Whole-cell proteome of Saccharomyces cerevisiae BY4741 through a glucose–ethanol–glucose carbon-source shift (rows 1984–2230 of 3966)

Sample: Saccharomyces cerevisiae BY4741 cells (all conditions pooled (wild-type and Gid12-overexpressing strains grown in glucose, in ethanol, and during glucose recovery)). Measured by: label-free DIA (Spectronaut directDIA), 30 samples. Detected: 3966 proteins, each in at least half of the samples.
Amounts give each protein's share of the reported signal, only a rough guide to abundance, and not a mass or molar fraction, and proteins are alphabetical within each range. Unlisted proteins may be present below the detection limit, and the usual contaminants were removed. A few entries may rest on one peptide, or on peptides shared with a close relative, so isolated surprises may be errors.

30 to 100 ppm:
  mRNA cap guanine-N(7) methyltransferase (ABD1) [P32783]
  Aminodeoxychorismate lyase (ABZ2) [Q03266]
  Antisense of depressing factor protein 1 (ADF1) [Q2V2Q1]
  ATPase family gene 2 protein (AFG2) [P32794]
  Altered inheritance of mitochondria protein 21 (AIM21) [P40563]
  Altered inheritance of mitochondria protein 34, mitochondrial (AIM34) [Q03673]
  Altered inheritance of mitochondria protein 36, mitochondrial (AIM36) [Q03798]
  Altered inheritance of mitochondria protein 46, mitochondrial (AIM46) [P38885]
  Serine/threonine-protein kinase AKL1 (AKL1) [P38080]
  Tubulin-specific chaperone B (ALF1) [P53904]
  Alpha-1,3/1,6-mannosyltransferase ALG2 (ALG2) [P43636]
  Dolichyl-phosphate beta-glucosyltransferase (ALG5) [P40350]
  Actin patches distal protein 1 (APD1) [P38281]
  AP-3 complex subunit beta (APL6) [P46682]
  AP-3 complex subunit mu (APM3) [P38153]
  AP-3 complex subunit sigma (APS3) [P47064]
  Actin-related protein 5 (ARP5) [P53946]
  Autophagy-related protein 21 (ATG21) [Q02887]
  Vacuolar serine-type carboxypeptidase ATG42 (ATG42) [P38109]
  Iron-sulfur clusters transporter ATM1, mitochondrial (ATM1) [P40416]
  Mitochondrial ATPase complex subunit ATP10 (ATP10) [P18496]
  Barrierpepsin (BAR1) [P12630]
  Bud emergence protein 1 (BEM1) [P29366]
  Kynurenine 3-monooxygenase (BNA4) [P38169]
  Kynurenine formamidase (BNA7) [Q04066]
  Bud site selection protein 14 (BUD14) [P27637]
  Bud site selection protein 22 (BUD22) [Q04347]
  Bax inhibitor 1 (BXI1) [P48558]
  Pantothenate kinase CAB1 (CAB1) [Q04430]
  Assembly factor CBP4 (CBP4) [P37267]
  Vacuolar fusion protein CCZ1 (CCZ1) [P38273]
  Cell division control protein 25 (CDC25) [P04821]
  Thymidylate kinase (CDC8) [P00572]
  DNA ligase 1 (CDC9) [P04819]
  mRNA-capping enzyme subunit alpha (CEG1) [Q01159]
  mRNA-capping enzyme subunit beta (CET1) [O13297]
  Chromo domain-containing protein 1 (CHD1) [P32657]
  Phosphatidylethanolamine N-methyltransferase (CHO2) [P05374]
  Histone H2A.Z-specific chaperone CHZ1 (CHZ1) [P40019]
  Casein kinase II subunit beta (CKB1) [P43639]
  Cyclin-dependent kinases regulatory subunit (CKS1) [P20486]
  Pre-mRNA-splicing factor CLF1 (CLF1) [Q12309]
  Protein CMS1 (CMS1) [Q07897]
  Atypical kinase COQ8, mitochondrial (COQ8) [P27697]
  Cytochrome c oxidase subunit 1 (COX1) [P00401]
  Carbamoyl phosphate synthase arginine-specific small chain (CPA1) [P07258]
  Secreted protein CSS1 (CSS1) [P40442]
  DNA polymerase alpha-binding protein (CTF4) [Q01454]
  Endochitinase (CTS1) [P29029]
  CUE domain-containing protein CUE4 (CUE4) [Q04201]
  mRNA-decapping enzyme subunit 1 (DCP1) [Q12517]
  tRNA pseudouridine(38/39) synthase (DEG1) [P31115]
  U3 small nucleolar RNA-associated protein 12 (DIP2) [Q12220]
  Phospholipid-transporting ATPase DNF1 (DNF1) [P32660]
  Transcriptional regulatory protein DOT6 (DOT6) [P40059]
  D-serine dehydratase (DSD1) [P53095]
  DNA damage response protein kinase DUN1 (DUN1) [P39009]
  DASH complex subunit DUO1 (DUO1) [P53168]
  Chromatin modification-related protein EAF3 (EAF3) [Q12432]
  Inactive metallocarboxypeptidase ECM14 (ECM14) [P38836]
  Probable ATP-dependent RNA helicase DHR1 (ECM16) [Q04217]
  Protein ECM19 (ECM19) [Q06011]
  Protein ECM21 (ECM21) [P38167]
  Putative ATP-dependent RNA helicase ECM32 (ECM32) [P32644]
  Endoplasmic oxidoreductin-1 (ERO1) [Q03103]
  FAD-linked sulfhydryl oxidase ERV2 (ERV2) [Q12284]
  ER-derived vesicles protein ERV41 (ERV41) [Q04651]
  Adenylate kinase isoenzyme 6 homolog FAP7 (FAP7) [Q12055]
  Factor arrest protein 8 (FAR8) [Q05040]
  Very long-chain fatty acid transport protein (FAT1) [P38225]
  Ferulic acid decarboxylase 1 (FDC1) [Q03034]
  Peroxisomal hydratase-dehydrogenase-epimerase (FOX2) [Q02207]
  Flippase kinase 1 (FPK1) [P53739]
  Plasma membrane iron permease (FTR1) [P40088]
  rRNA-processing protein FYV7 (FYV7) [Q12247]
  tRNA (adenine(58)-N(1))-methyltransferase catalytic subunit TRM61 (GCD14) [P46959]
  EKC/KEOPS complex subunit GON7 (GON7) [P46984]
  Guanine nucleotide-binding protein alpha-2 subunit (GPA2) [P10823]
  Heterotrimeric G protein gamma subunit GPG1 (GPG1) [P53130]
  GPN-loop GTPase 2 (GPN2) [Q08726]
  GRASP65 homolog protein 1 (GRH1) [Q04410]
  Monothiol glutaredoxin-7 (GRX7) [P38068]
  Glucosidase 2 subunit beta (GTB1) [Q04924]
  GTP-binding protein GTR2 (GTR2) [P53290]
  Elongation factor 1 alpha-like protein (HBS1) [P32769]
  Inner nuclear membrane protein HEH2 (HEH2) [Q03281]
  D-amino-acid N-acetyltransferase HPA3 (HPA3) [P39979]
  Class E vacuolar protein-sorting machinery protein HSE1 (HSE1) [P38753]
  Polyphosphatidylinositol phosphatase INP53 (INP53) [Q12271]
  Inhibitory regulator protein IRA2 (IRA2) [P19158]
  Uncharacterized protein IRC8 (IRC8) [P47046]
  ISWI chromatin-remodeling complex ATPase ISW2 (ISW2) [Q08773]
  Protein IVY1 (IVY1) [Q04934]
  WD repeat-containing protein JIP5 (JIP5) [Q06214]
  Importin beta-like protein KAP120 (KAP120) [Q02932]
  Serine/threonine protein kinase KIN1 (KIN1) [P13185]
  Ceramide synthase LAG1 (LAG1) [P38703]
  Sphingoid long chain base kinase 4 (LCB4) [Q12246]
  Protein LDB19 (LDB19) [Q12502]
  RNA polymerase-associated protein LEO1 (LEO1) [P38439]
  Exosome complex protein LRP1 (LRP1) [P38801]
  LSM complex subunit LSM2 (LSM2) [P38203]
  LSM complex subunit LSM4 (LSM4) [P40070]
  Protein LTV1 (LTV1) [P34078]
  Protein MAK11 (MAK11) [P20484]
  Protein MAK16 (MAK16) [P10962]
  GPI ethanolamine phosphate transferase 1 (MCD4) [P36051]
  Minichromosome maintenance protein 5 (MCM5) [P29496]
  Sulfite reductase [NADPH] flavoprotein component (MET10) [P39692]
  Mitochondrial inner membrane i-AAA protease supercomplex subunit MGR1 (MGR1) [P25573]
  MICOS complex subunit MIC27 (MIC27) [P50945]
  Cell wall integrity sensor MID2 (MID2) [P36027]
  Aspartic proteinase MKC7 (MKC7) [P53379]
  DBF2 kinase activator protein MOB1 (MOB1) [P40484]
  Nuclear import protein MOG1 (MOG1) [P47123]
  TATA-binding protein-associated factor MOT1 (MOT1) [P32333]
  Multiple RNA-binding domain-containing protein 1 (MRD1) [Q06106]
  Large ribosomal subunit protein uL23m (MRP20) [P32387]
  Large ribosomal subunit protein mL61 (MRP49) [P32388]
  Large ribosomal subunit protein uL15m (MRPL10) [P36520]
  Large ribosomal subunit protein mL50 (MRPL13) [Q02204]
  Large ribosomal subunit protein mL40 (MRPL28) [P36527]
  Large ribosomal subunit protein uL14m (MRPL38) [P35996]
  Large ribosomal subunit protein bL21m (MRPL49) [P40858]
  Large ribosomal subunit protein uL6m (MRPL6) [P32904]
  Small ribosomal subunit protein uS12m (MRPS12) [P53732]
  Small ribosomal subunit protein bS16m (MRPS16) [Q02608]
  Small ribosomal subunit protein mS45 (MRPS35) [P53292]
  Tyrosine--tRNA ligase, mitochondrial (MSY1) [P48527]
  Peptide methionine sulfoxide reductase 2 (MXR2) [P25566]
  Myosin-4 (MYO4) [P32492]
  Putative N-terminal acetyltransferase 2 (NAT2) [P37293]
  60S ribosome subunit biogenesis protein NOP8 (NOP8) [Q08287]
  Putative RNA-binding protein involved in heterochromatin assembly (NRP1) [P32770]
  Nucleoporin NUP100/NSP100 (NUP100) [Q02629]
  Nucleoporin NUP53 (NUP53) [Q03790]
  Nucleoporin NUP85 (NUP85) [P46673]
  Dehydrodolichyl diphosphate synthase complex subunit NUS1 (NUS1) [Q12063]
  Vacuolar v-SNARE NYV1 (NYV1) [Q12255]
  Putative tyrosine-protein phosphatase OCA1 (OCA1) [P50946]
  Oxysterol-binding protein homolog 6 (OSH6) [Q02201]
  Poly(A) polymerase (PAP1) [P29468]
  MAP kinase kinase PBS2 (PBS2) [P08018]
  Pyruvate decarboxylase isozyme 3 (PDC6) [P26263]
  ATP-dependent permease PDR15 (PDR15) [Q04182]
  Phosphatidylinositol transfer protein PDR17 (PDR17) [P53844]
  Peroxisome assembly protein 12 (PEX12) [Q04370]
  Peroxisomal biogenesis factor 3 (PEX3) [P28795]
  Phosphatidylglycerol phospholipase C (PGC1) [Q08959]
  Probable prephenate dehydratase (PHA2) [P32452]
  Very-long-chain (3R)-3-hydroxyacyl-CoA dehydratase PHS1 (PHS1) [P40857]
  Glutamine sensor PIB2 (PIB2) [P53191]
  Lysophospholipase 2 (PLB2) [Q03674]
  Dolichyl-phosphate-mannose--protein mannosyltransferase 5 (PMT5) [P52867]
  Poly(A) ribonuclease POP2 (POP2) [P39008]
  NADH kinase POS5, mitochondrial (POS5) [Q06892]
  Inorganic pyrophosphatase, mitochondrial (PPA2) [P28239]
  Pre-mRNA-splicing factor 8 (PRP8) [P33334]
  Cell wall mannoprotein PST1 (PST1) [Q12355]
  Membrane protein PTM1 (PTM1) [P32857]
  Pumilio homology domain family member 4 (PUF4) [P25339]
  Protein PXR1 (PXR1) [P53335]
  General transcription and DNA repair factor IIH helicase subunit XPD/RAD3 (RAD3) [P06839]
  Trans-acting factor D (RAF1) [Q06891]
  Decapping nuclease RAI1 (RAI1) [P53063]
  Ribokinase (RBK1) [P25332]
  Transcriptional regulatory protein RCO1 (RCO1) [Q04779]
  Coatomer subunit zeta (RET3) [P53600]
  Replication factor C subunit 1 (RFC1) [P38630]
  Man(5)GlcNAc(2)-PP-dolichol translocation protein RFT1 (RFT1) [P38206]
  Mitochondrial pyrimidine nucleotide transporter RIM2 (RIM2) [P38127]
  Ribonuclease T2-like (RNY1) [Q02933]
  Protein ROD1 (ROD1) [Q02805]
  DNA-directed RNA polymerases I, II, and III subunit RPABC5 (RPB10) [P22139]
  DNA-directed RNA polymerase III subunit RPC9 (RPC17) [P47076]
  DNA-directed RNA polymerase III subunit RPC4 (RPC53) [P25441]
  Large ribosomal subunit protein eL22B (RPL22B) [P56628]
  Large ribosomal subunit protein eL39 (RPL39) [P04650]
  Ribonuclease P/MRP protein subunit RPP1 (RPP1) [P38786]
  Ribosomal RNA-processing protein 17 (RRP17) [Q04031]
  rRNA biogenesis protein RRP36 (RRP36) [Q12481]
  Chromatin structure-remodeling complex subunit RSC2 (RSC2) [Q06488]
  Retrograde regulation protein 3 (RTG3) [P38165]
  Regulator of Ty1 transposition protein 102 (RTT102) [P53330]
  Regulator of Ty1 transposition protein 103 (RTT103) [Q05543]
  SIT4-associating protein SAP185 (SAP185) [P40856]
  SIT4-associating protein SAP190 (SAP190) [P36123]
  Ceramide very long chain fatty acid hydroxylase SCS7 (SCS7) [Q03529]
  Succinate dehydrogenase assembly factor 3, mitochondrial (SDH7) [Q04401]
  Protein transport protein SEC1 (SEC1) [P30619]
  Protein transport protein SEC22 (SEC22) [P22214]
  Putative guanine nucleotide-exchange factor SED4 (SED4) [P25365]
  Integral membrane protein SED5 (SED5) [Q01590]
  Protein SFI1 (SFI1) [Q12369]
  Protein SGT1 (SGT1) [Q08446]
  RQC trigger complex helicase SLH1 (SLH1) [P53327]
  Protein SNA2 (SNA2) [P56508]
  Sorting nexin-3 (SNX3) [Q08826]
  Pyridoxal 5'-phosphate synthase subunit SNZ1 (SNZ1) [Q03148]
  Protein SOP4 (SOP4) [P39543]
  Signal peptidase complex subunit 1 (SPC1) [P46965]
  Transcription elongation factor SPT4 (SPT4) [P32914]
  Mediator of RNA polymerase II transcription subunit 20 (SRB2) [P34162]
  Ribosome biogenesis protein SSF2 (SSF2) [Q12153]
  Protein STU2 (STU2) [P46675]
  V-type proton ATPase subunit a, Golgi isoform (STV1) [P37296]
  Threonylcarbamoyl-AMP synthase (SUA5) [P32579]
  SWI/SNF complex subunit SWI3 (SWI3) [P32591]
  SAGA complex/transcription factor TFIID complex subunit TAF9 (TAF9) [Q05027]
  Protein TED1 (TED1) [P40533]
  Transcription initiation factor IIE subunit alpha (TFA1) [P36100]
  Transcription initiation factor IIF subunit beta (TFG2) [P41896]
  Mitochondrial import inner membrane translocase subunit TIM10 (TIM10) [P87108]
  Protein TMA23 (TMA23) [Q03525]
  Serine/threonine-protein kinase TOR1 (TOR1) [P35169]
  tRNA 2'-phosphotransferase (TPT1) [Q12272]
  tRNA ligase (TRL1) [P09880]
  tRNA (guanine(9)-N1)-methyltransferase (TRM10) [Q12400]
  tRNA (uracil-O(2)-)-methyltransferase (TRM44) [Q02648]
  N-(5'-phosphoribosyl)anthranilate isomerase (TRP1) [P00912]
  Pre-rRNA-processing protein TSR2 (TSR2) [Q06672]
  Transcriptional regulatory protein UME1 (UME1) [Q03010]
  U3 small nucleolar RNA-associated protein 25 (UTP25) [P40498]
  Small ribosomal subunit protein uS3m (VAR1) [P02381]
  Transcription factor VHR1 (VHR1) [P40522]
  Vacuolar protein sorting-associated protein 29 (VPS29) [P38759]
  Protein WHI3 (WHI3) [P34761]
  Protein WHI4 (WHI4) [Q07655]
  AP-1-like transcription factor YAP3 (YAP3) [P38749]
  Uncharacterized protein YCR016W (YCR016W) [P25617]
  Uncharacterized protein YCR043C (YCR043C) [P25361]
  Ankyrin repeat-containing protein YCR051W (YCR051W) [P25631]
  Uncharacterized protein YDL144C (YDL144C) [Q07589]
  Uncharacterized protein YFR018C (YFR018C) [P43599]
  Uncharacterized protein YGL108C (YGL108C) [P53139]
  Uncharacterized isomerase YHI9 (YHI9) [P38765]
  Uncharacterized protein YHR097C (YHR097C) [P38809]
  Uncharacterized protein YJR142W (YJR142W) [P47173]
  Probable intramembrane protease YKL100C (YKL100C) [P34248]
  Uncharacterized protein YKL187C (YKL187C) [P34231]
  LETM1 domain-containing protein YLH47, mitochondrial (YLH47) [Q06493]
  Mitochondrial escape protein 2 (YME2) [P32843]
  Uncharacterized protein YML079W (YML079W) [Q03629]
  Uncharacterized protein YMR295C (YMR295C) [Q03559]
  Uncharacterized protein YPL067C (YPL067C) [Q02754]
  Uncharacterized protein YPL245W (YPL245W) [Q12179]
  Uncharacterized TLC domain-containing protein YPR114W (YPR114W) [Q06107]